Chlorocebus sabaeus ALDOA Fructose-bisphosphate aldolase

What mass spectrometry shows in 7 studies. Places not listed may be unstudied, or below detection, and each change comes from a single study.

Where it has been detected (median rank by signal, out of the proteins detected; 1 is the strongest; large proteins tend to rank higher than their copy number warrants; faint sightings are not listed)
• Vero E6 cells (Chlorocebus sabaeus with Severe acute respiratory syndrome coronavirus 2); rank 40 of 2900 (6 studies, 32 to 230)
• COS-7 cells; rank 85 of 7900 (1 study)
• Vero E6 cells; rank 100 of 5100 (2 studies, 47 to 160)